# Os02g0635000, Os02g0635000 protein in Oryza sativa [Q6H851]

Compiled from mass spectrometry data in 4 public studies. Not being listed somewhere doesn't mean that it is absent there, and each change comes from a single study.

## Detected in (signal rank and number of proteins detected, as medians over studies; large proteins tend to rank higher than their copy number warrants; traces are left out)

- seedling | #1900 of 4200 (1 study)
- shoot | #2900 of 4300 (1 study)
- shoot (Oryza sativa with Rhizoctonia solani) | #3000 of 4300 (1 study)
- leaf | #4800 of 8200 (2 studies, 3200 to 6500)